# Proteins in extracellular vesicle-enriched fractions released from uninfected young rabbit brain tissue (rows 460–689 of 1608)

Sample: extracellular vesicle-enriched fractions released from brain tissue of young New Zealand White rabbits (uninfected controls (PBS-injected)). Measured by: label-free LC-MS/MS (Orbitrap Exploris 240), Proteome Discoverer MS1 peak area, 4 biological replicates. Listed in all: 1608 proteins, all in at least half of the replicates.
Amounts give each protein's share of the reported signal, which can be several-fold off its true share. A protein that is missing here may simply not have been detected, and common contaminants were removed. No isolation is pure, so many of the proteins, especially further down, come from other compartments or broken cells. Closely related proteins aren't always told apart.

id	protein_name	share (ppm)
EPHX1	Epoxide hydrolase 1	170
ANXA5	Annexin	170
HSP90B1	Endoplasmin	170
FLNB	Filamin B	170
ACAT1	Acetyl-CoA acetyltransferase, mitochondrial	170
XPO7	Exportin 7	170
RPLP1	Large ribosomal subunit protein P1	170
RPS12	Small ribosomal subunit protein eS12	170
EIF3L	Eukaryotic translation initiation factor 3 subunit L	170
FLNA	Filamin A, alpha isoform 2 (Predicted)	170
RPL12	Large ribosomal subunit protein uL11	170
STX1B	Syntaxin-1B	170
RPL18	Ribosomal protein L18	170
ALAD	Delta-aminolevulinic acid dehydratase	160
KLC1	Kinesin light chain	160
RPS13	Small ribosomal subunit protein uS15	160
SRPK2	non-specific serine/threonine protein kinase	160
G1TZV3	Adaptor related protein complex 1 subunit mu 1	160
NTM	Neurotrimin	160
G1U9S6	GTP-binding nuclear protein Ran	160
PPP2R2A	Serine/threonine-protein phosphatase 2A 55 kDa regulatory subunit B	160
LOC100349824	EF-hand domain-containing protein	160
ATP1B1	Sodium/potassium-transporting ATPase subunit beta-1	160
ATP5F1B	ATP synthase subunit beta	160
VAMP2	Vesicle-associated membrane protein 2	160
RAB14	Ras-related protein Rab-14	160
LOC100344949	Carbonyl reductase (NADPH)	160
EIF3M	Eukaryotic translation initiation factor 3 subunit M	160
G1TFZ6	Septin-type G domain-containing protein	160
RPS27A	Ubiquitin-ribosomal protein eS31 fusion protein	160
RPS15A	Small ribosomal subunit protein uS8	150
SPTBN4	Spectrin beta, non-erythrocytic 4	150
VAPA	Vesicle-associated membrane protein-associated protein A	150
BCAT1	Branched-chain-amino-acid aminotransferase	150
LIN7A	Protein lin-7 homolog	150
A0A5F9C8S6	Sulfurtransferase	150
SEPT8	Septin	150
LOC100342135	60S ribosomal protein L13	150
LOC100352118	Ribosomal protein L19	150
OLA1	Obg-like ATPase 1	150
RAB2A	Ras-related protein Rab-2A	150
EIF2S3	protein-synthesizing GTPase	150
PPP1CC	Serine/threonine-protein phosphatase	150
CSE1L	Exportin-2	150
HNRNPUL2	Heterogeneous nuclear ribonucleoprotein U like 2	150
RPL31	Large ribosomal subunit protein eL31	150
DPP10	Dipeptidyl peptidase like 10	150
SEPTIN2	Septin	150
SLC17A7	Vesicular glutamate transporter 1	150
RUFY3	RUN and FYVE domain containing 3	140
TXNRD1	Thioredoxin reductase 1, cytoplasmic	140
PA2G4	Proliferation-associated 2G4	140
RABGGTA	Geranylgeranyl transferase type-2 subunit alpha	140
PAFAH1B3	Platelet-activating factor acetylhydrolase IB subunit alpha1	140
GPX1	Glutathione peroxidase	140
Q95J97	cAMP-dependent protein kinase catalytic subunit alpha	140
G1TRV3	Large ribosomal subunit protein uL22	140
LAP3	Cytosol aminopeptidase	140
MBP	Myelin basic protein	140
RELCH	RAB11 binding and LisH domain, coiled-coil and HEAT repeat containing	140
FH	Fumarate hydratase, mitochondrial	140
INPP4A	phosphatidylinositol-3,4-bisphosphate 4-phosphatase	140
RAB3GAP1	Rab3 GTPase-activating protein catalytic subunit	140
HUWE1	HECT-type E3 ubiquitin transferase	140
CYRIB	CYFIP related Rac1 interactor B	140
SEPTIN3	Septin	140
ADSL	Adenylosuccinate lyase	140
RAB5B	small monomeric GTPase	140
CCAR2	Cell cycle and apoptosis regulator 2	140
PPME1	Protein phosphatase methylesterase 1	140
ALCAM	CD166 antigen	130
RPL26L1	Ribosomal protein L26 like 1	130
COPS8	CSN8/PSMD8/EIF3K domain-containing protein	130
ITPA	Inosine triphosphate pyrophosphatase	130
RPL36	Large ribosomal subunit protein eL36	130
NME2	Nucleoside diphosphate kinase	130
PDHX	Dihydrolipoamide acetyltransferase component of pyruvate dehydrogenase complex	130
RPS6	Small ribosomal subunit protein eS6	130
SRCIN1	SRC kinase signaling inhibitor 1	130
CLIP1	CAP-Gly domain containing linker protein 1	130
NLGN3	Neuroligin 3	130
A0A5F9CH62	Fascin domain-containing protein	130
A0A5F9DA47	Clathrin/coatomer adaptor adaptin-like N-terminal domain-containing protein	130
RPSA	Small ribosomal subunit protein uS2	130
RAB1A	Ras-related protein Rab-1A	130
G1TC10	UBC core domain-containing protein	130
ELOB	Elongin B	130
MYO5A	Myosin VA	130
CAPZA1	F-actin-capping protein subunit alpha	130
HRG	Histidine-rich glycoprotein	130
CAMK2A	calcium/calmodulin-dependent protein kinase	120
PFN1	Profilin	120
TRIM28	Tripartite motif containing 28	120
PRPSAP1	Phosphoribosyl pyrophosphate synthetase associated protein 1	120
PDHA1	Pyruvate dehydrogenase E1 component subunit alpha	120
EPRS1	proline--tRNA ligase	120
KCTD12	Potassium channel tetramerization domain containing 12	120
MYH10	Myosin heavy chain 10	120
ACTR3B	Actin related protein 3B	120
RPL8	Large ribosomal subunit protein uL2	120
ACTR1B	Actin related protein 1B	120
VPS29	Vacuolar protein sorting-associated protein 29	120
RAB3GAP2	RAB3 GTPase activating non-catalytic protein subunit 2	120
CSRP1	Cysteine and glycine-rich protein 1	120
A0A0D3RIY6	Dihydropteridine reductase	120
FLNC	Filamin C	120
GOT2	Aspartate aminotransferase, mitochondrial	120
G3BP2	G3BP stress granule assembly factor 2	120
ME1	Malic enzyme	120
NEGR1	Neuronal growth regulator 1	120
SF3B2	Splicing factor 3b subunit 2	120
SNRPD3	Small nuclear ribonucleoprotein Sm D3	110
A0A5F9DSQ7	Large ribosomal subunit protein eL30	110
AARSD1	Alanyl-tRNA synthetase domain containing 1	110
FGB	Fibrinogen beta chain	110
RAB7A	Ras-related protein Rab-7a	110
G1TWD4	Large ribosomal subunit protein uL15	110
MTPN	Myotrophin	110
PABPC1	Polyadenylate-binding protein	110
ARL3	ADP-ribosylation factor-like protein 3	110
CCDC91	Coiled-coil domain containing 91	110
CORO1C	Coronin	110
GMDS	GDP-mannose 4,6-dehydratase	110
ICAM5	Intercellular adhesion molecule 5	110
G1U567	Large ribosomal subunit protein eL21	110
ENPP6	glycerophosphocholine cholinephosphodiesterase	110
PCCA	Propionyl-CoA carboxylase subunit alpha	110
PDHB	Pyruvate dehydrogenase E1 component subunit beta	110
A0A5F9CF91	Large ribosomal subunit protein uL23	110
ARPC5L	Actin-related protein 2/3 complex subunit 5	110
PPP5C	Serine/threonine-protein phosphatase	110
PIP4K2B	Phosphatidylinositol-5-phosphate 4-kinase type 2 beta	110
IGSF21	Immunoglobin superfamily member 21	110
ROCK1	Rho-associated protein kinase 1	110
CYFIP1	Cytoplasmic FMR1-interacting protein	110
CDK5	Cell division protein kinase 5	110
A0A5F9CBZ3	S-phase kinase-associated protein 1	110
LOC100346954	Large ribosomal subunit protein eL24	110
LANCL2	LanC like 2	100
BRCA1	BRCA1 DNA repair associated	100
ADK	Adenosine kinase	100
DCTN6	Dynactin subunit 6	100
PRPF19	Pre-mRNA-processing factor 19	100
G1T823	ADF-H domain-containing protein	100
A0A5F9DDB1	Pyruvate kinase	100
PGM1	Phosphoglucomutase-1	100
G1TEG8	BRO1 domain-containing protein	100
TPPP	Tubulin polymerization promoting protein	100
RPH3A	Rabphilin 3A	100
SUB1	Activated RNA polymerase II transcriptional coactivator p15	100
AKR7L	Aldo-keto reductase family 7 like (gene/pseudogene)	100
HIP1	Huntingtin interacting protein 1	100
G1U7U8	Guanine nucleotide-binding protein G(o) subunit alpha	100
CAMKV	CaM kinase-like vesicle-associated protein	100
CACNA2D2	Calcium voltage-gated channel auxiliary subunit alpha2delta 2	100
RPS5	Small ribosomal subunit protein uS7	100
AGAP3	ArfGAP with GTPase domain, ankyrin repeat and PH domain 3	100
AKAP9	A-kinase anchoring protein 9	100
RAB11B	RAB11B, member RAS oncogene family	100
A0A5F9C5D0	MHD domain-containing protein	100
G1TVG7	Splicing factor 3B subunit 1 domain-containing protein	100
NMRAL1	NmrA-like family domain-containing protein 1	100
ATP6V1C2	V-type proton ATPase subunit C	100
ALDH7A1	aldehyde dehydrogenase (NAD(+))	100
TXNL1	Thioredoxin like 1	100
MIF	Macrophage migration inhibitory factor	99
A0A5F9C1X1	10 kDa heat shock protein, mitochondrial	99
A0A5F9DLT8	AP complex mu/sigma subunit domain-containing protein	99
GNPDA1	Glucosamine-6-phosphate isomerase	99
ARF4	ADP-ribosylation factor	99
PHKB	Phosphorylase b kinase regulatory subunit	99
CLIP2	CAP-Gly domain containing linker protein 2	99
HDGFL3	HDGF like 3	98
SLC1A2	Amino acid transporter	98
LOC100341006	60S ribosomal protein L7a	98
LOC100341746	Large ribosomal subunit protein eL33	98
SMARCC1	SWI/SNF related, matrix associated, actin dependent regulator of chromatin subfamily c member 1	98
LOC100343655	E2 ubiquitin-conjugating enzyme	98
A0A5F9D363	Pyruvate kinase	97
KPNA3	Importin subunit alpha	97
CDH13	Cadherin 13	97
EIF3E	Eukaryotic translation initiation factor 3 subunit E	96
SNRPB	Small nuclear ribonucleoprotein-associated protein	96
RTRAF	RNA transcription, translation and transport factor protein	96
MAPT	Microtubule-associated protein	96
G1SE95	Filamin A	95
RUVBL1	RuvB-like helicase	95
AHCYL1	Adenosylhomocysteinase like 1	95
PSMC2	26S proteasome regulatory subunit 7	95
GUCY1A2	guanylate cyclase	95
CLU	Clusterin	95
THY1	Thy-1 membrane glycoprotein	95
COPS7B	COP9 signalosome subunit 7B	94
KPNA4	Importin subunit alpha	94
A0A5F9DQX8	Dynein cytoplasmic 1 heavy chain 1	94
STRN	Striatin	93
NRDC	Nardilysin convertase	93
RPL14	Large ribosomal subunit protein eL14	93
FHL1	Four and a half LIM domains 1	93
ATP6V1G2	V-type proton ATPase subunit G	92
G1TAT4	Dual specificity protein phosphatase	92
GLRX3	Glutaredoxin 3	92
GOLGA4	Golgin A4	91
WASF1	Wiskott-Aldrich syndrome protein family member	91
NT5C2	Cytosolic purine 5'-nucleotidase	90
ECHDC1	Ethylmalonyl-CoA decarboxylase	90
NUDT21	Cleavage and polyadenylation specificity factor subunit 5	90
PHYHIP	Phytanoyl-CoA hydroxylase-interacting protein	90
CRYL1	Lambda-crystallin	89
G1SM51	26S proteasome non-ATPase regulatory subunit 13	89
H1-4	Histone H1.4	89
ACP1	Low molecular weight phosphotyrosine protein phosphatase	89
EPB41L1	Erythrocyte membrane protein band 4.1 like 1	88
AGT	Angiotensinogen	88
ELOC	Elongin-C	88
PRKAR2A	cAMP-dependent protein kinase type II-alpha regulatory subunit	87
Q6IVV5	PAPS synthase 1	87
HARS1	Histidine--tRNA ligase, cytoplasmic	87
PTGR2	Prostaglandin reductase 2	87
GMFB	Glia maturation factor beta	87
G1U826	V-type proton ATPase subunit G	86
HOOK3	Hook microtubule tethering protein 3	86
USP14	Ubiquitin carboxyl-terminal hydrolase	86
RPLP2	Large ribosomal subunit protein P2	86
MPP2	Membrane palmitoylated protein 2	86
EIF3B	Eukaryotic translation initiation factor 3 subunit B	86
PSMD1	26S proteasome non-ATPase regulatory subunit 1	86
G1TDQ2	VHL binding protein 1	85
HSPE1	MOB-like protein phocein	85
DBI	Acyl-CoA-binding protein	85